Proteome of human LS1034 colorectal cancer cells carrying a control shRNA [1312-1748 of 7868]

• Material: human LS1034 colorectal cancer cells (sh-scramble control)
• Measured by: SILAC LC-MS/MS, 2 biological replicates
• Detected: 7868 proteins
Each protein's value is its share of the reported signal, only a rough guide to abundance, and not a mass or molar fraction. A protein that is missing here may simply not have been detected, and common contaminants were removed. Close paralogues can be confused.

{"gene_name": "NUFIP2", "amount (ppm)": 140}
{"gene_name": "GTF3C1", "amount (ppm)": 140}
{"gene_name": "DENND4C", "amount (ppm)": 140}
{"gene_name": "QSOX2", "amount (ppm)": 140}
{"gene_name": "TBCA", "amount (ppm)": 140}
{"gene_name": "PRPF4", "amount (ppm)": 140}
{"gene_name": "DYNC1LI1", "amount (ppm)": 140}
{"gene_name": "ACAT2", "amount (ppm)": 140}
{"gene_name": "SNRPB/SNRPN", "amount (ppm)": 140}
{"gene_name": "DYNC1LI2", "amount (ppm)": 140}
{"gene_name": "RPA1", "amount (ppm)": 140}
{"gene_name": "PAFAH1B3", "amount (ppm)": 140}
{"gene_name": "SRP54", "amount (ppm)": 140}
{"gene_name": "POLR2A", "amount (ppm)": 140}
{"gene_name": "ACADM", "amount (ppm)": 140}
{"gene_name": "NUDT5", "amount (ppm)": 140}
{"gene_name": "COPS3", "amount (ppm)": 140}
{"gene_name": "AKR1C3", "amount (ppm)": 140}
{"gene_name": "UQCRFS1/UQCRFS1P1", "amount (ppm)": 140}
{"gene_name": "UBA3", "amount (ppm)": 140}
{"gene_name": "SHTN1", "amount (ppm)": 130}
{"gene_name": "MEAK7", "amount (ppm)": 130}
{"gene_name": "BAZ1B", "amount (ppm)": 130}
{"gene_name": "ATP6V0D1", "amount (ppm)": 130}
{"gene_name": "IDI1", "amount (ppm)": 130}
{"gene_name": "PCCA", "amount (ppm)": 130}
{"gene_name": "OGA", "amount (ppm)": 130}
{"gene_name": "ARHGAP35", "amount (ppm)": 130}
{"gene_name": "KIF23", "amount (ppm)": 130}
{"gene_name": "ACOX1", "amount (ppm)": 130}
{"gene_name": "BAIAP2L1", "amount (ppm)": 130}
{"gene_name": "SUPT6H", "amount (ppm)": 130}
{"gene_name": "THBS1", "amount (ppm)": 130}
{"gene_name": "JPT2", "amount (ppm)": 130}
{"gene_name": "TRNT1", "amount (ppm)": 130}
{"gene_name": "DDT/DDTL", "amount (ppm)": 130}
{"gene_name": "CC2D1A", "amount (ppm)": 130}
{"gene_name": "TFG", "amount (ppm)": 130}
{"gene_name": "PABPC4", "amount (ppm)": 130}
{"gene_name": "GNPDA1", "amount (ppm)": 130}
{"gene_name": "CZIB", "amount (ppm)": 130}
{"gene_name": "HLA-E", "amount (ppm)": 130}
{"gene_name": "DDX42", "amount (ppm)": 130}
{"gene_name": "XPOT", "amount (ppm)": 130}
{"gene_name": "GMDS", "amount (ppm)": 130}
{"gene_name": "HCCS", "amount (ppm)": 130}
{"gene_name": "GCC2", "amount (ppm)": 130}
{"gene_name": "UTP15", "amount (ppm)": 130}
{"gene_name": "MGST3", "amount (ppm)": 130}
{"gene_name": "CD46", "amount (ppm)": 130}
{"gene_name": "RAE1", "amount (ppm)": 130}
{"gene_name": "GOLGA2", "amount (ppm)": 130}
{"gene_name": "SBDS", "amount (ppm)": 130}
{"gene_name": "WDR36", "amount (ppm)": 130}
{"gene_name": "AQR", "amount (ppm)": 130}
{"gene_name": "UBE2L3/UBE2L5", "amount (ppm)": 130}
{"gene_name": "SYK", "amount (ppm)": 130}
{"gene_name": "RAB21", "amount (ppm)": 130}
{"gene_name": "STK24", "amount (ppm)": 130}
{"gene_name": "SHMT1", "amount (ppm)": 130}
{"gene_name": "STK35", "amount (ppm)": 130}
{"gene_name": "PPP1R7", "amount (ppm)": 130}
{"gene_name": "NAA35", "amount (ppm)": 130}
{"gene_name": "MYO5B", "amount (ppm)": 130}
{"gene_name": "TUBG1/TUBG2", "amount (ppm)": 130}
{"gene_name": "NAXE", "amount (ppm)": 130}
{"gene_name": "ANKFY1", "amount (ppm)": 130}
{"gene_name": "MRPS9", "amount (ppm)": 130}
{"gene_name": "IVD", "amount (ppm)": 130}
{"gene_name": "CHDH", "amount (ppm)": 130}
{"gene_name": "OAT", "amount (ppm)": 130}
{"gene_name": "OGT", "amount (ppm)": 130}
{"gene_name": "U2SURP", "amount (ppm)": 130}
{"gene_name": "POLD1", "amount (ppm)": 130}
{"gene_name": "NIFK", "amount (ppm)": 130}
{"gene_name": "ADK", "amount (ppm)": 130}
{"gene_name": "ITGA2", "amount (ppm)": 130}
{"gene_name": "CLNS1A", "amount (ppm)": 130}
{"gene_name": "FTH1", "amount (ppm)": 130}
{"gene_name": "VPS29", "amount (ppm)": 130}
{"gene_name": "PDLIM1", "amount (ppm)": 130}
{"gene_name": "TBCE", "amount (ppm)": 130}
{"gene_name": "FOCAD", "amount (ppm)": 130}
{"gene_name": "PALD1", "amount (ppm)": 130}
{"gene_name": "IST1", "amount (ppm)": 130}
{"gene_name": "SPCS3", "amount (ppm)": 130}
{"gene_name": "FAM98B", "amount (ppm)": 130}
{"gene_name": "SATB1", "amount (ppm)": 130}
{"gene_name": "ATXN10", "amount (ppm)": 130}
{"gene_name": "BRIX1", "amount (ppm)": 130}
{"gene_name": "SUPT5H", "amount (ppm)": 130}
{"gene_name": "WFS1", "amount (ppm)": 130}
{"gene_name": "BCCIP", "amount (ppm)": 130}
{"gene_name": "VTA1", "amount (ppm)": 130}
{"gene_name": "CSTF1", "amount (ppm)": 130}
{"gene_name": "STAM", "amount (ppm)": 130}
{"gene_name": "PREB", "amount (ppm)": 130}
{"gene_name": "GAK", "amount (ppm)": 130}
{"gene_name": "CYCS", "amount (ppm)": 130}
{"gene_name": "SLC33A1", "amount (ppm)": 130}
{"gene_name": "KNTC1", "amount (ppm)": 130}
{"gene_name": "ATP5MG", "amount (ppm)": 130}
{"gene_name": "SYMPK", "amount (ppm)": 130}
{"gene_name": "MAT2B", "amount (ppm)": 130}
{"gene_name": "MRPS22", "amount (ppm)": 120}
{"gene_name": "TBCD", "amount (ppm)": 120}
{"gene_name": "CPPED1", "amount (ppm)": 120}
{"gene_name": "MYDGF", "amount (ppm)": 120}
{"gene_name": "PFDN6", "amount (ppm)": 120}
{"gene_name": "RBBP9", "amount (ppm)": 120}
{"gene_name": "RHEB", "amount (ppm)": 120}
{"gene_name": "WDR3", "amount (ppm)": 120}
{"gene_name": "CSTF2", "amount (ppm)": 120}
{"gene_name": "NPC2", "amount (ppm)": 120}
{"gene_name": "PCYOX1", "amount (ppm)": 120}
{"gene_name": "MGST1", "amount (ppm)": 120}
{"gene_name": "MRPS7", "amount (ppm)": 120}
{"gene_name": "NOP14", "amount (ppm)": 120}
{"gene_name": "FLOT1", "amount (ppm)": 120}
{"gene_name": "EPB41L1", "amount (ppm)": 120}
{"gene_name": "F11R", "amount (ppm)": 120}
{"gene_name": "AGK", "amount (ppm)": 120}
{"gene_name": "MOB1A", "amount (ppm)": 120}
{"gene_name": "HMGB3", "amount (ppm)": 120}
{"gene_name": "FANCI", "amount (ppm)": 120}
{"gene_name": "NOC2L", "amount (ppm)": 120}
{"gene_name": "AHCYL1", "amount (ppm)": 120}
{"gene_name": "TAP2", "amount (ppm)": 120}
{"gene_name": "DHCR7", "amount (ppm)": 120}
{"gene_name": "PRMT3", "amount (ppm)": 120}
{"gene_name": "UTP20", "amount (ppm)": 120}
{"gene_name": "SEC23IP", "amount (ppm)": 120}
{"gene_name": "ATP5F1D", "amount (ppm)": 120}
{"gene_name": "BAIAP2", "amount (ppm)": 120}
{"gene_name": "SACM1L", "amount (ppm)": 120}
{"gene_name": "EPCAM", "amount (ppm)": 120}
{"gene_name": "FAM3C", "amount (ppm)": 120}
{"gene_name": "MARK2", "amount (ppm)": 120}
{"gene_name": "DIAPH2", "amount (ppm)": 120}
{"gene_name": "CUL2", "amount (ppm)": 120}
{"gene_name": "UBTF", "amount (ppm)": 120}
{"gene_name": "TPD52", "amount (ppm)": 120}
{"gene_name": "SAMD9", "amount (ppm)": 120}
{"gene_name": "THOP1", "amount (ppm)": 120}
{"gene_name": "XPO5", "amount (ppm)": 120}
{"gene_name": "SEC13", "amount (ppm)": 120}
{"gene_name": "CD59", "amount (ppm)": 120}
{"gene_name": "MAPK14", "amount (ppm)": 120}
{"gene_name": "TACC2", "amount (ppm)": 120}
{"gene_name": "AGO2", "amount (ppm)": 120}
{"gene_name": "PML", "amount (ppm)": 120}
{"gene_name": "EFHD2", "amount (ppm)": 120}
{"gene_name": "ARF6", "amount (ppm)": 120}
{"gene_name": "ADNP", "amount (ppm)": 120}
{"gene_name": "POLR2B", "amount (ppm)": 120}
{"gene_name": "RPS6KA1", "amount (ppm)": 120}
{"gene_name": "GAR1", "amount (ppm)": 120}
{"gene_name": "PLCG1", "amount (ppm)": 120}
{"gene_name": "CLPX", "amount (ppm)": 120}
{"gene_name": "APOOL", "amount (ppm)": 120}
{"gene_name": "CUL4A", "amount (ppm)": 120}
{"gene_name": "USP14", "amount (ppm)": 120}
{"gene_name": "RBM28", "amount (ppm)": 120}
{"gene_name": "ABCF1", "amount (ppm)": 120}
{"gene_name": "PRRC1", "amount (ppm)": 120}
{"gene_name": "CTSZ", "amount (ppm)": 120}
{"gene_name": "FKBP2", "amount (ppm)": 120}
{"gene_name": "PGAM5", "amount (ppm)": 120}
{"gene_name": "KDM3B", "amount (ppm)": 120}
{"gene_name": "NAA30", "amount (ppm)": 120}
{"gene_name": "TNPO3", "amount (ppm)": 120}
{"gene_name": "MESD", "amount (ppm)": 120}
{"gene_name": "EXOC4", "amount (ppm)": 120}
{"gene_name": "LIG3", "amount (ppm)": 120}
{"gene_name": "NUBP2", "amount (ppm)": 120}
{"gene_name": "COX6C", "amount (ppm)": 120}
{"gene_name": "PSMD5", "amount (ppm)": 120}
{"gene_name": "MRPS27", "amount (ppm)": 120}
{"gene_name": "TXNDC12", "amount (ppm)": 120}
{"gene_name": "PSIP1", "amount (ppm)": 120}
{"gene_name": "PICALM", "amount (ppm)": 120}
{"gene_name": "SLIRP", "amount (ppm)": 120}
{"gene_name": "SH3BGRL3", "amount (ppm)": 120}
{"gene_name": "PPP6R3", "amount (ppm)": 120}
{"gene_name": "PGRMC2", "amount (ppm)": 120}
{"gene_name": "SCP2", "amount (ppm)": 120}
{"gene_name": "ERLIN1", "amount (ppm)": 120}
{"gene_name": "PPFIBP1", "amount (ppm)": 120}
{"gene_name": "CUL5", "amount (ppm)": 120}
{"gene_name": "TPM2", "amount (ppm)": 120}
{"gene_name": "GNPNAT1", "amount (ppm)": 120}
{"gene_name": "PPM1A", "amount (ppm)": 120}
{"gene_name": "TIGAR", "amount (ppm)": 120}
{"gene_name": "CDC42BPB", "amount (ppm)": 120}
{"gene_name": "URB1", "amount (ppm)": 110}
{"gene_name": "UTP14A", "amount (ppm)": 110}
{"gene_name": "TWF2", "amount (ppm)": 110}
{"gene_name": "WBP11", "amount (ppm)": 110}
{"gene_name": "TOMM34", "amount (ppm)": 110}
{"gene_name": "ASNS", "amount (ppm)": 110}
{"gene_name": "ATP5MK", "amount (ppm)": 110}
{"gene_name": "DNAJA3", "amount (ppm)": 110}
{"gene_name": "ARL1", "amount (ppm)": 110}
{"gene_name": "ACSL4", "amount (ppm)": 110}
{"gene_name": "NBN", "amount (ppm)": 110}
{"gene_name": "POLR1C", "amount (ppm)": 110}
{"gene_name": "IDH3G", "amount (ppm)": 110}
{"gene_name": "EIF3K", "amount (ppm)": 110}
{"gene_name": "PRKCA", "amount (ppm)": 110}
{"gene_name": "MOGS", "amount (ppm)": 110}
{"gene_name": "RAB3GAP1", "amount (ppm)": 110}
{"gene_name": "NAA10", "amount (ppm)": 110}
{"gene_name": "VBP1", "amount (ppm)": 110}
{"gene_name": "EIF1AY", "amount (ppm)": 110}
{"gene_name": "HECTD1", "amount (ppm)": 110}
{"gene_name": "USP15", "amount (ppm)": 110}
{"gene_name": "PGLS", "amount (ppm)": 110}
{"gene_name": "HELZ2", "amount (ppm)": 110}
{"gene_name": "IGF2R", "amount (ppm)": 110}
{"gene_name": "RNF40", "amount (ppm)": 110}
{"gene_name": "TMED4", "amount (ppm)": 110}
{"gene_name": "SRPK1", "amount (ppm)": 110}
{"gene_name": "STAT3", "amount (ppm)": 110}
{"gene_name": "TPX2", "amount (ppm)": 110}
{"gene_name": "TRIP12", "amount (ppm)": 110}
{"gene_name": "NKRF", "amount (ppm)": 110}
{"gene_name": "RABGGTA", "amount (ppm)": 110}
{"gene_name": "SLC25A1", "amount (ppm)": 110}
{"gene_name": "RALB", "amount (ppm)": 110}
{"gene_name": "DTX3L", "amount (ppm)": 110}
{"gene_name": "MSI2", "amount (ppm)": 110}
{"gene_name": "ACSS1", "amount (ppm)": 110}
{"gene_name": "TCEA1", "amount (ppm)": 110}
{"gene_name": "ARHGAP1", "amount (ppm)": 110}
{"gene_name": "TUBGCP2", "amount (ppm)": 110}
{"gene_name": "SMS", "amount (ppm)": 110}
{"gene_name": "STRBP", "amount (ppm)": 110}
{"gene_name": "ZNF207", "amount (ppm)": 110}
{"gene_name": "RBM10", "amount (ppm)": 110}
{"gene_name": "DDX24", "amount (ppm)": 110}
{"gene_name": "YME1L1", "amount (ppm)": 110}
{"gene_name": "CDK5RAP3", "amount (ppm)": 110}
{"gene_name": "ERAP2", "amount (ppm)": 110}
{"gene_name": "USH1C", "amount (ppm)": 110}
{"gene_name": "CAST", "amount (ppm)": 110}
{"gene_name": "MYO6", "amount (ppm)": 110}
{"gene_name": "LYPLA1", "amount (ppm)": 110}
{"gene_name": "ARFIP1", "amount (ppm)": 110}
{"gene_name": "ZNF143", "amount (ppm)": 110}
{"gene_name": "SETD3", "amount (ppm)": 110}
{"gene_name": "RBM26", "amount (ppm)": 110}
{"gene_name": "VPS16", "amount (ppm)": 110}
{"gene_name": "XAB2", "amount (ppm)": 110}
{"gene_name": "ERC1", "amount (ppm)": 110}
{"gene_name": "TMED9", "amount (ppm)": 110}
{"gene_name": "STXBP3", "amount (ppm)": 110}
{"gene_name": "GMPPB", "amount (ppm)": 110}
{"gene_name": "STIM1", "amount (ppm)": 110}
{"gene_name": "COLGALT1", "amount (ppm)": 110}
{"gene_name": "INTS13", "amount (ppm)": 110}
{"gene_name": "TPT1", "amount (ppm)": 110}
{"gene_name": "SPTLC2", "amount (ppm)": 110}
{"gene_name": "STUB1", "amount (ppm)": 110}
{"gene_name": "ELOB", "amount (ppm)": 110}
{"gene_name": "CPSF7", "amount (ppm)": 110}
{"gene_name": "PAPSS1", "amount (ppm)": 110}
{"gene_name": "TRMT6", "amount (ppm)": 110}
{"gene_name": "CDV3", "amount (ppm)": 110}
{"gene_name": "SELENBP1", "amount (ppm)": 110}
{"gene_name": "PITRM1", "amount (ppm)": 110}
{"gene_name": "ERGIC3", "amount (ppm)": 110}
{"gene_name": "YTHDF1", "amount (ppm)": 110}
{"gene_name": "FKBP15", "amount (ppm)": 110}
{"gene_name": "UBA5", "amount (ppm)": 110}
{"gene_name": "GALNT3", "amount (ppm)": 110}
{"gene_name": "DPP9", "amount (ppm)": 110}
{"gene_name": "VPS4B", "amount (ppm)": 110}
{"gene_name": "SRM", "amount (ppm)": 110}
{"gene_name": "RPRD1B", "amount (ppm)": 110}
{"gene_name": "NOL11", "amount (ppm)": 110}
{"gene_name": "TM9SF1", "amount (ppm)": 110}
{"gene_name": "QDPR", "amount (ppm)": 110}
{"gene_name": "MOV10", "amount (ppm)": 110}
{"gene_name": "THUMPD1", "amount (ppm)": 110}
{"gene_name": "RFC4", "amount (ppm)": 110}
{"gene_name": "SCYL1", "amount (ppm)": 110}
{"gene_name": "RAB3GAP2", "amount (ppm)": 100}
{"gene_name": "TIAL1", "amount (ppm)": 100}
{"gene_name": "NFATC2IP", "amount (ppm)": 100}
{"gene_name": "PUM1", "amount (ppm)": 100}
{"gene_name": "WNK1", "amount (ppm)": 100}
{"gene_name": "FAM50A", "amount (ppm)": 100}
{"gene_name": "SLC25A4", "amount (ppm)": 100}
{"gene_name": "POFUT1", "amount (ppm)": 100}
{"gene_name": "DCPS", "amount (ppm)": 100}
{"gene_name": "NCAPH", "amount (ppm)": 100}
{"gene_name": "NHLRC2", "amount (ppm)": 100}
{"gene_name": "TXNL1", "amount (ppm)": 100}
{"gene_name": "COPE", "amount (ppm)": 100}
{"gene_name": "NT5C2", "amount (ppm)": 100}
{"gene_name": "IGF2BP3", "amount (ppm)": 100}
{"gene_name": "MAGI1", "amount (ppm)": 100}
{"gene_name": "STMN1", "amount (ppm)": 100}
{"gene_name": "MIA3", "amount (ppm)": 100}
{"gene_name": "CROCC", "amount (ppm)": 100}
{"gene_name": "CDK11B", "amount (ppm)": 100}
{"gene_name": "PPP2R1B", "amount (ppm)": 100}
{"gene_name": "GORASP2", "amount (ppm)": 100}
{"gene_name": "SRI", "amount (ppm)": 100}
{"gene_name": "ARAP1", "amount (ppm)": 100}
{"gene_name": "CEBPZ", "amount (ppm)": 100}
{"gene_name": "EXOC1", "amount (ppm)": 100}
{"gene_name": "NRDC", "amount (ppm)": 100}
{"gene_name": "USP24", "amount (ppm)": 100}
{"gene_name": "RPAP3", "amount (ppm)": 100}
{"gene_name": "DDX54", "amount (ppm)": 100}
{"gene_name": "TOR1AIP1", "amount (ppm)": 100}
{"gene_name": "SNRPD1", "amount (ppm)": 100}
{"gene_name": "MAPKAPK3", "amount (ppm)": 100}
{"gene_name": "TIPRL", "amount (ppm)": 100}
{"gene_name": "YLPM1", "amount (ppm)": 100}
{"gene_name": "GOLIM4", "amount (ppm)": 100}
{"gene_name": "CTBP1", "amount (ppm)": 100}
{"gene_name": "TOP2B", "amount (ppm)": 100}
{"gene_name": "FKBP9", "amount (ppm)": 100}
{"gene_name": "EIF1", "amount (ppm)": 100}
{"gene_name": "WDR75", "amount (ppm)": 100}
{"gene_name": "MRPL44", "amount (ppm)": 100}
{"gene_name": "PTK2", "amount (ppm)": 100}
{"gene_name": "PSMD10", "amount (ppm)": 100}
{"gene_name": "RAB18", "amount (ppm)": 100}
{"gene_name": "MET", "amount (ppm)": 100}
{"gene_name": "RPL7L1", "amount (ppm)": 100}
{"gene_name": "GPHN", "amount (ppm)": 100}
{"gene_name": "MIF", "amount (ppm)": 100}
{"gene_name": "VRK1", "amount (ppm)": 100}
{"gene_name": "PUS1", "amount (ppm)": 100}
{"gene_name": "CSNK1A1/CSNK1A1L", "amount (ppm)": 100}
{"gene_name": "PAIP1", "amount (ppm)": 100}
{"gene_name": "NT5E", "amount (ppm)": 100}
{"gene_name": "MRPS35", "amount (ppm)": 100}
{"gene_name": "UACA", "amount (ppm)": 100}
{"gene_name": "CRNKL1", "amount (ppm)": 100}
{"gene_name": "H1-10", "amount (ppm)": 100}
{"gene_name": "SIN3A", "amount (ppm)": 100}
{"gene_name": "PRPF3", "amount (ppm)": 100}
{"gene_name": "DNAJC7", "amount (ppm)": 100}
{"gene_name": "LY75", "amount (ppm)": 99}
{"gene_name": "CD276", "amount (ppm)": 99}
{"gene_name": "LAMTOR1", "amount (ppm)": 99}
{"gene_name": "STRN3", "amount (ppm)": 99}
{"gene_name": "GRB2", "amount (ppm)": 99}
{"gene_name": "LPCAT3", "amount (ppm)": 99}
{"gene_name": "CASP8", "amount (ppm)": 99}
{"gene_name": "PSMB9", "amount (ppm)": 99}
{"gene_name": "RPS14", "amount (ppm)": 99}
{"gene_name": "ZC3H11A", "amount (ppm)": 99}
{"gene_name": "PRDM10", "amount (ppm)": 99}
{"gene_name": "SH3GLB1", "amount (ppm)": 98}
{"gene_name": "CERS2", "amount (ppm)": 98}
{"gene_name": "BAG6", "amount (ppm)": 98}
{"gene_name": "DHCR24", "amount (ppm)": 98}
{"gene_name": "MAP7", "amount (ppm)": 98}
{"gene_name": "LAD1", "amount (ppm)": 98}
{"gene_name": "TELO2", "amount (ppm)": 98}
{"gene_name": "NUP54", "amount (ppm)": 98}
{"gene_name": "CIRBP", "amount (ppm)": 98}
{"gene_name": "DDX23", "amount (ppm)": 98}
{"gene_name": "DHX36", "amount (ppm)": 98}
{"gene_name": "RNF20", "amount (ppm)": 98}
{"gene_name": "ZW10", "amount (ppm)": 98}
{"gene_name": "UBE2K", "amount (ppm)": 97}
{"gene_name": "NCSTN", "amount (ppm)": 97}
{"gene_name": "SETX", "amount (ppm)": 97}
{"gene_name": "G3BP2", "amount (ppm)": 97}
{"gene_name": "LRPAP1", "amount (ppm)": 97}
{"gene_name": "SRP9", "amount (ppm)": 97}
{"gene_name": "RPS21", "amount (ppm)": 97}
{"gene_name": "SEC63", "amount (ppm)": 97}
{"gene_name": "RAF1", "amount (ppm)": 96}
{"gene_name": "C11orf98", "amount (ppm)": 96}
{"gene_name": "ARFGAP2", "amount (ppm)": 96}
{"gene_name": "ATRX", "amount (ppm)": 96}
{"gene_name": "PCCB", "amount (ppm)": 96}
{"gene_name": "TRMT112", "amount (ppm)": 96}
{"gene_name": "PDCD6", "amount (ppm)": 96}
{"gene_name": "ARHGAP5", "amount (ppm)": 96}
{"gene_name": "DNPH1", "amount (ppm)": 96}
{"gene_name": "ACBD3", "amount (ppm)": 96}
{"gene_name": "EPS15L1", "amount (ppm)": 96}
{"gene_name": "NOC4L", "amount (ppm)": 96}
{"gene_name": "EHHADH", "amount (ppm)": 96}
{"gene_name": "TBL1XR1", "amount (ppm)": 95}
{"gene_name": "L2HGDH", "amount (ppm)": 95}
{"gene_name": "SUCLG1", "amount (ppm)": 95}
{"gene_name": "MTHFD1L", "amount (ppm)": 95}
{"gene_name": "NDRG3", "amount (ppm)": 95}
{"gene_name": "PARVA", "amount (ppm)": 95}
{"gene_name": "SLTM", "amount (ppm)": 95}
{"gene_name": "NXF1", "amount (ppm)": 95}
{"gene_name": "GALNT7", "amount (ppm)": 95}
{"gene_name": "CASP6", "amount (ppm)": 95}
{"gene_name": "ATP2B1", "amount (ppm)": 95}
{"gene_name": "SNX6", "amount (ppm)": 95}
{"gene_name": "AKAP1", "amount (ppm)": 95}
{"gene_name": "TCAF1", "amount (ppm)": 95}
{"gene_name": "SRSF11", "amount (ppm)": 94}
{"gene_name": "PDP1", "amount (ppm)": 94}
{"gene_name": "DIABLO", "amount (ppm)": 94}
{"gene_name": "NUP153", "amount (ppm)": 94}
{"gene_name": "RAB35", "amount (ppm)": 94}
{"gene_name": "CPSF3", "amount (ppm)": 94}
{"gene_name": "GNB2", "amount (ppm)": 94}
{"gene_name": "CHERP", "amount (ppm)": 94}
{"gene_name": "RIGI", "amount (ppm)": 94}
{"gene_name": "LYPLA2", "amount (ppm)": 94}
{"gene_name": "CLPP", "amount (ppm)": 94}
{"gene_name": "YKT6", "amount (ppm)": 94}
{"gene_name": "KATNAL2", "amount (ppm)": 94}
{"gene_name": "MRPS31", "amount (ppm)": 94}
{"gene_name": "PYM1", "amount (ppm)": 94}
{"gene_name": "KIF21A", "amount (ppm)": 94}
{"gene_name": "ADIRF", "amount (ppm)": 93}
{"gene_name": "CPOX", "amount (ppm)": 93}
{"gene_name": "YTHDC2", "amount (ppm)": 93}
{"gene_name": "MRPL19", "amount (ppm)": 93}
{"gene_name": "ESRP1", "amount (ppm)": 93}
{"gene_name": "ARHGAP4", "amount (ppm)": 93}
{"gene_name": "NUP188", "amount (ppm)": 93}
{"gene_name": "YAP1", "amount (ppm)": 93}
{"gene_name": "ZFR", "amount (ppm)": 93}
{"gene_name": "TOR1AIP2", "amount (ppm)": 93}
{"gene_name": "RABGAP1", "amount (ppm)": 93}
{"gene_name": "EPHB2", "amount (ppm)": 92}
{"gene_name": "SLC25A12", "amount (ppm)": 92}
{"gene_name": "RPTOR", "amount (ppm)": 92}
{"gene_name": "LUC7L3", "amount (ppm)": 92}